Title: Prosalpha5 – Proteasome subunit alpha type-5 in Drosophila melanogaster

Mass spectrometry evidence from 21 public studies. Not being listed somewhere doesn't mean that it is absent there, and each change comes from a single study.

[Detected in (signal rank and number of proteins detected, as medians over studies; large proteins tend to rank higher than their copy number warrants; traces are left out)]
- preblastoderm embryo extract  no. 200 of 2500 (1 study)
- embryo  no. 230 of 1600 (1 study)
- prepupa  no. 470 of 6900 (1 study)
- larva  no. 440 of 5100 (2 studies, 390 to 480)
- testis  no. 570 of 5700 (1 study)
- S2 cells (Drosophila melanogaster with Cricket paralysis virus)  no. 280 of 1400 (1 study)
- S2 cells  no. 300 of 1400 (1 study)
- S2R+ cells  no. 540 of 4200 (1 study)
- midgut  no. 370 of 1400 (3 studies, 350 to 870)
- whole body  no. 630 of 3100 (3 studies, 570 to 1100)
- head  no. 940 of 4600 (4 studies, 380 to 1300)
- flight muscle  no. 710 of 2200 (1 study)
- female reproductive tract  no. 790 of 1700 (1 study)
- male accessory gland  no. 760 of 1500 (1 study)

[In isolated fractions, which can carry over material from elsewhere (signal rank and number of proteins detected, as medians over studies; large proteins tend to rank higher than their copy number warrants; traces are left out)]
- L2-4 cells, cytoplasm  no. 330 of 3300 (1 study)
- L2-4 cells, membranes  no. 520 of 3900 (1 study)
- brain, mitochondria  no. 440 of 2000 (1 study)
- L2-4 cells, soluble nuclear extract  no. 760 of 3800 (1 study)
- L2-4 cells, chromatin  no. 730 of 3400 (1 study)

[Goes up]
- dissected guts of adult male Drosophila melanogaster | P. entomophila infection (6 h) vs uninfected | 1.6× (n=5)
- dissected guts of adult male Drosophila melanogaster | P. entomophila infection (16 h) vs uninfected | 2× (n=5)
- dissected guts of adult female Drosophila melanogaster | P. entomophila infection (16 h) vs uninfected | 3.4× (n=5)